# FeS assembly protein SufD (sufD) in Staphylococcus aureus

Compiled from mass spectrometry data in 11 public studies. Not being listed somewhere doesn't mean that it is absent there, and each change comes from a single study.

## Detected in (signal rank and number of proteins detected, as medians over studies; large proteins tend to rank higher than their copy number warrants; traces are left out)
cultured cells [no. 250 of 1200 (11 studies, middle half 200 to 290)]

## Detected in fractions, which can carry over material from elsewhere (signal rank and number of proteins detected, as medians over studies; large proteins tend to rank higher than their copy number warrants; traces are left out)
cultured cells, culture medium [no. 280 of 1400 (1 study)]

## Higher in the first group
Staphylococcus aureus JE2 (MRSA) cultures grown on agar | growth on bovine serum vs growth on BHI | 1.8× (n=5)
Staphylococcus aureus JE2 (MRSA) cultures grown on agar | growth in milk vs growth on BHI | 1.8× (n=5)

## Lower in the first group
secreted proteins from Staphylococcus aureus USA300 LAC cultures grown in TSB | 16 h vs 3 h of growth | 4.5× (n=4)